Amino acids in human bone marrow plasma from smoldering multiple myeloma that did not progress within two years

Smoldering multiple myeloma is an asymptomatic precursor of multiple myeloma, a cancer of clonal plasma cells in the bone marrow. Some patients progress to overt myeloma quickly and others stay stable for years. Bone marrow aspirates from biobanked patients whose disease did not progress to myeloma within two years of sampling were centrifuged to separate the cell-free plasma, which was frozen and later measured by targeted amino acid LC-MS/MS.

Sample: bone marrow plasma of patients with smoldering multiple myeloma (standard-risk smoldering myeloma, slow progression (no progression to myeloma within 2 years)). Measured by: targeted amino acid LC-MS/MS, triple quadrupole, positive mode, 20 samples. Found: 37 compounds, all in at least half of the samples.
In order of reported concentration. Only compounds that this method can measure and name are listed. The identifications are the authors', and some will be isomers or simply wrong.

1. Glutamic acid
2. Alanine
3. Glycine
4. Valine
5. Glutamine: seen in 18 of 20
6. Proline
7. Lysine
8. Threonine
9. Leucine
10. Serine
11. Ornithine
12. Taurine
13. Histidine
14. Isoleucine
15. Phenylalanine
16. Tyrosine
17. Arginine
18. Tryptophan
19. Citrulline
20. 2-Aminobutyric acid
21. Aspartic acid
22. Asparagine
23. Methionine: seen in 18 of 20
24. Ethanolamine
25. 1-Methylhistidine: seen in 17 of 20
26. Hydroxyproline
27. 3-Methylhistidine
28. Cystine: seen in 19 of 20
29. beta-Alanine
30. Sarcosine
31. allo-Isoleucine
32. Phosphoethanolamine: seen in 15 of 20
33. 3-Aminoisobutyric acid: seen in 19 of 20
34. 2-Aminoadipic acid
35. Hydroxylysine
36. Cystathionine: seen in 12 of 20
37. 4-Aminobutyric acid: seen in 12 of 20

Glutamic acid, alanine and glycine head the list, with valine, glutamine, proline and lysine close behind. Glutamic acid ranks above glutamine, which is unusual for freshly handled blood plasma and may partly reflect the hours between aspiration and freezing or long storage. Urea-cycle intermediates ornithine and citrulline are readily measured, while cystathionine and 4-aminobutyric acid sit at trace levels.